Theileria annulata schizont proteins from infected bovine lymphocyte cultures [1-214 of 1931]

Theileria annulata is a tick-borne apicomplexan parasite that causes tropical theileriosis in cattle. Its schizont stage lives free in the cytoplasm of bovine leukocytes and drives them to proliferate like transformed cells. Here, schizonts were isolated from a cultured infected lymphocyte line by arresting the cells with nocodazole, permeabilizing the host membrane with aerolysin and separating the parasites on a Percoll gradient. The proteins were then matched to the parasite's own protein database.

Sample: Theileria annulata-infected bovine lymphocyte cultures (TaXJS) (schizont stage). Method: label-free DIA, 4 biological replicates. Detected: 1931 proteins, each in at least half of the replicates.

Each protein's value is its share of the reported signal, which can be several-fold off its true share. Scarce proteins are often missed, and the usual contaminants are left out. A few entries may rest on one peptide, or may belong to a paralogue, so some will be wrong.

TA14155 – Histone H2A | 15%
TA15750 – Actin 1, putative | 3.9%
TA07290 – Histone H2B | 2.4%
TA08265 – Histone H2B | 2%
TAT_000201800 – Heat shock 70 kDa protein | 1.6%
TA10535 – Histone H4 | 1.3%
TA06720 – Elongation factor 1-alpha | 0.94%
TA12105 – Heat shock protein 90 | 0.84%
TA12815 – 60S acidic ribosomal protein p2, putative | 0.65%
TA13760 – U1 small nuclear ribonucleoprotein 70 kDa, putative | 0.64%
TAT_000318500 – 60S ribosomal protein L36, putative | 0.64%
TAT_000361000 – Heat shock 70 kDa protein | 0.63%
TA13460 – 40S ribosomal protein S6 | 0.55%
TAT_000141600 – Heat shock 70 kDa protein | 0.53%
TAT_000167600 – CS domain containing protein, putative | 0.5%
TA16185 – Haloacid dehalogenase-like family hydrolase, putative | 0.48%
TA06865 – GTP-binding nuclear protein | 0.48%
TAT_000303300 – Chaperonin (HSP60), putative | 0.47%
TA07135 – RAN binding protein 1, putative | 0.47%
TA20545 – Ribosomal protein s15, putative | 0.46%
TA06545 – Polyadenylate-binding protein | 0.45%
TAT_000366600 – Small ribosomal subunit protein uS2, Q4U8U5_Theileria_Small ribosomal subunit protein uS2 | 0.43%
TA14735 – Calmodulin, putative | 0.42%
TA16270 – Uncharacterized protein | 0.39%
TA12535 – 60S ribosomal protein L23, putative | 0.36%
TA20850 – Ribosomal protein l6, putative | 0.35%
TAT_000278900 – ATP synthase subunit H/Alba, putative | 0.35%
TA15705 – CD8 T-cell antigen Ta9 | 0.34%, seen in 2 of 4
TA19380 – 60S ribosomal protein L13 | 0.34%
TAT_000255600 – Protein disulphide isomerase, putative | 0.34%
TAT_000041600 – Uncharacterized protein | 0.32%
TA14565 – Ribosomal protein l27, putative | 0.31%
TA20405 – Elongation factor 2, putative | 0.31%
TAT_000282400 – Small ribosomal subunit protein eS1, Q4UB86_Theileria_Small ribosomal subunit protein eS1 | 0.31%
TAT_000082800 – tRNA-intron lyase | 0.31%
TA15220 – 60S ribosomal protein l21, putative | 0.31%
TA07840 – Histone H3 | 0.3%
TA21110 – 60S ribosomal protein l11a, putative | 0.3%
TA04445 – Prolyl 4-hydroxylase alpha subunit domain-containing protein | 0.3%, seen in 3 of 4
RPS17 – Small ribosomal subunit protein eS17 | 0.29%
TA08145 – Glyceraldehyde-3-phosphate dehydrogenase | 0.29%
TA17900 – 40S ribosomal protein S12 | 0.29%
TAT_000056400 – 60S ribosomal protein l3, putative | 0.29%
TA17310 – 40s ribosomal protein s15, putative | 0.28%
TAT_000305100 – DEAD-box family (SNF2-like) helicase, putative | 0.28%
TA08955 – Small GTPase, putative | 0.28%
TA09315 – Symplekin C-terminal domain-containing protein | 0.27%
TAT_000271100 – Porin | 0.27%
TA07845 – Histone H2A | 0.27%, seen in 3 of 4
TA07650 – Guanine-nucleotide binding protein, putative | 0.27%
TA18615 – ATP synthase subunit alpha | 0.25%
TA10255 – 40S ribosomal protein S21 | 0.25%
TA13910 – 60S ribosomal subunit protein L4/L1, putative | 0.25%
TA17025 – 60S ribosomal protein L2/L8, putative | 0.25%
TA14090 – T. parva transmembrane protein 17 homologue, putative | 0.25%
TA04735 – High-mobility-group (HMG) protein, putative | 0.25%
TA10510 – EF-hand domain-containing protein | 0.25%
TA02965 – 40S ribosomal protein S25 | 0.24%
TAT_000222600 – Alba, putative | 0.24%
TA13900 – 40s ribosomal protein s15a, putative | 0.24%, seen in 3 of 4
TA10465 – Phosphoglycerate mutase, putative | 0.24%
TA19690 – dihydrolipoyllysine-residue succinyltransferase | 0.24%
TA04190 – DEAD-box family helicase, putative | 0.24%
TA16635 – Superoxide dismutase | 0.24%
TA17895 – 40S ribosomal protein s19, putative | 0.24%
TA12390 – 40S ribosomal protein S11, putative | 0.24%
TAT_000272600 – TPR repeat/Tetratricopeptide repeat/Anaphase-promoting complex, cyclosome, subunit 3, putative | 0.24%
TAT_000092000 – Actin depolymerizing factor, putative | 0.23%
TAT_000380500 – EF-hand domain containing protein, putative | 0.23%
TAT_000023100 – 2-cys peroxiredoxin, putative | 0.23%
TA08340 – 40S ribosomal protein S3, putative | 0.23%
TA02825 – 60S ribosomal protein L14, putative | 0.22%
TAT_000328900 – Ubiquinol-cytochrome c reductase complex, subunit, putative | 0.22%
TA21115 – Ribosomal protein s18, putative | 0.22%
TA08710 – 60S ribosomal protein L6, putative | 0.22%
TA07530 – 40S ribosomal protein S24 | 0.22%
TA07065 – Chaperonin (HSP60), putative | 0.21%, seen in 3 of 4
TA03350 – Chaperonin CPN60, putative | 0.21%
TA15065 – Ribosomal protein S2, putative | 0.21%
TA09180 – 60S ribosomal L1/L10a protein, putative | 0.21%
TAT_000177000 – Cytochrome C, putative, Q4UEA0_Theileria_Cytochrome c | 0.21%
TAT_000272100 – Mitochondrial matrix family protein, putative | 0.21%, seen in 3 of 4
TA19385 – 40s ribosomal protein s16, putative | 0.21%
TA07590 – 40S ribosomal protein S11, putative | 0.21%
TA13315 – Tubulin beta chain | 0.2%
TA18035 – 40s ribosomal protein s23, putative | 0.2%
TAT_000337600 – Theileria parva microneme-rhoptry antigen, putative | 0.2%
TA17250 – Peroxiredoxin 1, putative | 0.2%
TAT_000208000 – 60S ribosomal protein L7a | 0.2%
TA10615 – Uncharacterized protein | 0.2%
TA08775 – Bifunctional dihydrofolate reductase-thymidylate synthase | 0.19%
TAT_000333400 – RNA-binding protein, putative | 0.19%
TA08355 – 26S proteasome regulatory subunit, putative | 0.19%
TAT_000382100 – Nucleoplasmin, putative | 0.19%
TAT_000036200 – Glutaredoxin, putative | 0.19%
TAT_000311300 – 40S ribosomal protein S20, putative | 0.19%
TA10425 – Enolase | 0.18%
TA17380 – 40S ribosomal protein S5, putative | 0.18%
RPs8 – 40S ribosomal protein S8 | 0.18%
TA19600 – Peptidyl-prolyl cis-trans isomerase | 0.18%
TA04590 – Proliferating cell nuclear antigen | 0.18%
TA10515 – 40S ribosomal protein S4 | 0.18%
TAT_000270900 – 60S ribosomal protein l28, putative | 0.18%
TAT_000140600 – Eukaryotic translation initiation factor 4C | 0.18%
TAT_000017700 – Long-chain-fatty-acid--coa ligase, putative | 0.17%
TA15580 – TRAPP II complex TRAPPC10 C-terminal domain-containing protein | 0.17%
TAT_000096200 – Glutenin, putative | 0.17%
TAT_000316400 – Thioredoxin | 0.17%
RPL5 – Large ribosomal subunit protein uL18 | 0.17%
TA11470 – RNA helicase | 0.17%
TAT_000136400 – 60S ribosomal protein L18a | 0.17%
TA06470 – Chaperone protein (HSP90 homologue), putative | 0.16%
TA20460 – tryptophan--tRNA ligase | 0.16%
TA11270 – 40S ribosomal protein S7 | 0.16%
TAT_000339800 – Dihydrolipoamide acetyltransferase component of pyruvate dehydrogenase complex | 0.16%
TAT_000176100 – TPR repeat/Tetratricopeptide repeat/Activator of Hsp90 ATPase, N-terminal, putative | 0.16%
TA17200 – Trna modification gtpase, putative | 0.16%
TA16305 – Translation elongation factor E1-F beta, putative | 0.16%
TAT_000011800 – Surface protein d | 0.15%, seen in 3 of 4
TA11305 – 40S ribosomal protein S10, putative | 0.15%
TAT_000034300 – 60S acidic ribosomal protein P0 | 0.15%
TAT_000084500 – Eukaryotic translation initiation factor 2 alpha subunit, putative | 0.15%
RPL17 – Large ribosomal subunit protein uL22 | 0.15%
TAT_000179200 – Eukaryotic translation initiation factor 3 subunit E | 0.15%
TAT_000093200 – Cell divison cycle CDC48 homologue, putative or transitional endoplasmic reticulum ATPase, putative | 0.15%
TA16405 – 40S ribosomal protein S26 | 0.14%, seen in 3 of 4
TA07030 – RRM domain-containing protein | 0.14%
TAT_000286800 – 60S ribosomal protein l7, putative | 0.14%
RPL38 – Large ribosomal subunit protein eL38 | 0.14%
TAT_000239100 – Uncharacterized protein | 0.14%
TA07620 – 60S ribosomal protein L12, putative | 0.14%
TA05980 – Molecular chaperone, putative | 0.14%
TA12520 – Uncharacterized protein | 0.14%
TAT_000048300 – Thioredoxin-like protein, putative | 0.14%
TA18090 – Ribosomal protein L15 | 0.13%, seen in 3 of 4
TAT_000236500 – Dihydrolipoyl dehydrogenase | 0.13%
TA05445 – Ribosomal protein L19 | 0.13%
TA06105 – SNF2-family protein (Chromodomain-helicase-DNA-binding protein 1 homologue), putative | 0.13%
TAT_000108600 – Uncharacterized protein | 0.13%
TA15385 – 60S ribosomal protein l10, putative | 0.13%
TA09955 – Trm112p-like protein | 0.13%
TA05850 – Uncharacterized protein | 0.13%
TA12500 – 60S ribosomal protein L27a, putative | 0.13%
TA07095 – ClpB protein, putative | 0.13%
TA04765 – RNA helicase | 0.13%
TA15230 – Nucleolar, RNA-binding protein, putative | 0.13%
TA08390 – 60S ribosomal protein L32, putative | 0.13%
TAT_000165300 – Chromatin-binding protein, putative | 0.12%
TAV_000259900 – Uncharacterized protein | 0.12%
TAT_000177900 – Splicing factor 3 subunit 1, putative | 0.12%
TA11945 – SfiI-subtelomeric related protein family member | 0.12%
TAT_000267800 – Major Facilitator Superfamily, putative | 0.12%
TA04605 – Ubiquitin-conjugating enzyme E2, putative | 0.12%
TA16685 – Polymorphic antigen-like protein, putative | 0.12%
TA09965 – AP2 domain/AP2-coincident C-terminal, putative | 0.12%
TA09235 – Translation initiation factor (SUI1 homologue), putative | 0.12%
TA14525 – Eukaryotic translation initiation factor 2, beta, putative | 0.12%
TA14065 – RNA and export factor binding protein, putative | 0.12%
TAT_000354400 – Isocitrate dehydrogenase | 0.12%
TA06500 – Transitional endoplasmic reticulum ATPase (CDC48 homologue), putative | 0.12%
TA20265 – 60S ribosomal protein l3, putative | 0.12%
TA13950 – Probable ATP-dependent 6-phosphofructokinase | 0.11%
TA12580 – SfiI-subtelomeric related protein family member | 0.11%
TAT_000382600 – Ubiquinol-cytochrome c reductase, putative | 0.11%
TAT_000229200 – Lebercilin domain-containing protein | 0.11%
TA11105 – glutamate dehydrogenase | 0.11%
TAT_000252500 – Lysine--tRNA ligase | 0.11%
TA06205 – Eukaryotic translation initiation factor 5A | 0.11%
TA18050 – 60S ribosomal protein l35a, putative | 0.11%, seen in 3 of 4
TAT_000086100 – Splicing factor (SR protein), putative | 0.11%
TA07805 – Splicing factor, putative | 0.11%
TA10065 – 60S ribosomal protein L26, putative | 0.11%
TAT_000049000 – HSP70 chaperone, putative | 0.11%
TAT_000087200 – Rab GTPAse, putative | 0.11%
TAT_000027900 – Eukaryotic translation initiation factor 3 subunit A | 0.11%
TA20045 – Uncharacterized protein | 0.11%
TAT_000356300 – OTU domain-containing protein | 0.11%
TA06655 – Phosphoglycerate kinase | 0.11%
TAT_000321200 – Eukaryotic translation initiation factor 3 subunit B | 0.1%
TAT_000316000 – AP-1 complex subunit gamma | 0.1%
TAT_000282600 – Elongation factor Tu | 0.1%
TAT_000069900 – 26S proteasome regulatory subunit, putative | 0.1%
TAT_000174400 – Nucleoside diphosphate kinase, putative | 0.1%
TAT_000204700 – Galactose oxidase, central domain/Histidine kinase-, DNA gyrase B-, and HSP90-like ATPase, putative | 0.1%
TA08705 – Elongation factor 1-gamma, putative | 0.1%
TA09615 – Serine aminopeptidase S33 domain-containing protein | 0.1%
TAT_000222200 – Hexose transporter (HT1 homologue), putative | 0.1%
TAT_000206000 – Long-chain acyl-coa synthetase, putative | 0.1%
TAT_000332800 – 60S ribosomal protein L13, putative | 0.097%
TAT_000239400 – NTF2 domain-containing protein | 0.096%
TAT_000349500 – Hyaluronan / mRNA binding family, putative | 0.096%
TA09590 – L-lactate dehydrogenase | 0.096%
TAT_000116900 – Ethanolamine phosphotransferase, putative | 0.096%
TAT_000302400 – DNA replication licensing factor MCM4 | 0.095%, seen in 3 of 4
TAT_000096000 – 60S ribosomal protein L35, putative | 0.095%
TAT_000156400 – Uncharacterized protein | 0.094%, seen in 3 of 4
TAT_000225000 – 4-methyl-5(B-hydroxyethyl)-thiazol monophosphate biosynthesis enzyme, putative | 0.094%
TA07930 – Uncharacterized protein | 0.094%
TAT_000124600 – CAAX prenyl protease | 0.093%, seen in 3 of 4
TA14740 – Uncharacterized protein | 0.092%
TAT_000290800 – Snf7, putative | 0.09%
TAT_000351100 – poly(A)-specific ribonuclease | 0.09%, seen in 3 of 4
TA14370 – Uncharacterized protein | 0.09%
TAT_000037600 – protein-synthesizing GTPase | 0.09%
TAT_000035700 – Eukaryotic translation initiation factor 3 subunit G | 0.089%
TA02525 – 40S ribosomal protein S27, putative | 0.089%
TA17730 – Vacuolar ATP synthase subunit g, putative | 0.089%
TAT_000129300 – Uncharacterized protein | 0.089%
TAT_000137900 – Uncharacterized protein | 0.088%
TAT_000188400 – Sugar (And other) transporter/Major Facilitator Superfamily, putative | 0.087%
TAT_000028500 – T-complex protein 1 subunit delta | 0.086%
TAT_000290400 – Eukaryotic translation initiation factor 3 subunit D | 0.086%
TA19035 – GTPase-activating protein, putative | 0.086%
TAT_000192900 – Heat shock protein, putative | 0.085%

Histone H2A leads the list, followed by actin, histones H2B and H4, HSP70, elongation factor 1-alpha, HSP90 and many ribosomal proteins, which fits a dividing intracellular stage. The CD8 T-cell antigen Ta9, a schizont antigen recognised by bovine cytotoxic T cells, ranks among the more abundant parasite proteins.